Proximity labelling around N-terminally tagged ULK1 in human cells (miniTurbo)

ULK1 is the kinase that starts autophagy as part of a complex with ATG13, ATG101 and FIP200 (RB1CC1). In proximity labelling, ULK1 was fused at its N-terminus to miniTurbo, a fast biotin ligase that biotinylates proteins within a few nanometres. The biotinylated proteins were captured on streptavidin from SILAC-labelled human cells and compared with cells expressing a miniTurbo-GFP control.

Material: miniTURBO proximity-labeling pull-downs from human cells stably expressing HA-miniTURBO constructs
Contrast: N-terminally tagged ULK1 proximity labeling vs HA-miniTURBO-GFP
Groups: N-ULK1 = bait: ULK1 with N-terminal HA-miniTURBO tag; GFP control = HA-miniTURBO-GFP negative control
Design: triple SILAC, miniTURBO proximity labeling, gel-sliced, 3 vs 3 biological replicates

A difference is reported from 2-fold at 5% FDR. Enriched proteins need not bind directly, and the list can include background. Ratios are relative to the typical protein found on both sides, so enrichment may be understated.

Of 3153 proteins compared, 31 were enriched.

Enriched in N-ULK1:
gene_name,description,fold,q
ULK1,Serine/threonine-protein kinase ULK1,26×,3e-06
CHUK,Inhibitor of nuclear factor kappa-B kinase subunit alpha,6.4×,0.008
RB1CC1,RB1-inducible coiled-coil protein 1,5.3×,0.02
TTC1,Tetratricopeptide repeat protein 1,4.7×,0.03
PCM1,Pericentriolar material 1 protein,4×,0.008
CRYBG1,Beta/gamma crystallin domain-containing protein 1,3.9×,0.01
ABRAXAS2,BRISC complex subunit Abraxas 2,3.3×,0.03
CEP350,Centrosome-associated protein 350,3.3×,0.004
IFI16,Gamma-interferon-inducible protein 16,3.1×,0.004
PEX14,Peroxisomal membrane protein PEX14,3×,0.04
CEP170,Centrosomal protein of 170 kDa,2.9×,0.003
CYLD,Ubiquitin carboxyl-terminal hydrolase CYLD,2.8×,0.01
EDC3,Enhancer of mRNA-decapping protein 3,2.8×,0.003
BRCC3,Lys-63-specific deubiquitinase BRCC36,2.8×,0.01
SHTN1,Shootin-1,2.8×,0.02
WASHC2A,WASH complex subunit 2A,2.7×,0.02
EIF4B,Eukaryotic translation initiation factor 4B,2.6×,0.005
SYNRG,Synergin gamma,2.6×,0.008
RUSC2,AP-4 complex accessory subunit RUSC2,2.5×,0.03
AFTPH,Aftiphilin,2.5×,0.03
TACC2,Transforming acidic coiled-coil-containing protein 2,2.4×,0.004
TNKS1BP1,182 kDa tankyrase-1-binding protein,2.4×,0.005
TAGLN2,Transgelin-2,2.4×,0.02
GIGYF2,GRB10-interacting GYF protein 2,2.3×,0.004
TNRC6B,Trinucleotide repeat-containing gene 6B protein,2.3×,0.03
ATG13,Autophagy-related protein 13,2.3×,0.02
MAP4,Microtubule-associated protein 4,2.2×,0.006
FLNA,Filamin-A,2.1×,0.004
ALMS1,Centrosome-associated protein ALMS1,2×,0.04
SPAG5,Sperm-associated antigen 5,2×,0.03
PPP1R15B,Protein phosphatase 1 regulatory subunit 15B,2×,0.04

Beside ULK1 itself, FIP200 and ATG13 are labelled. So are centriolar satellite and centrosome proteins (PCM1, CEP350, CEP170) and the deubiquitinases CYLD and BRCC3 with its BRISC partner ABRAXAS2. Proximity labelling marks neighbouring proteins and does not prove direct binding.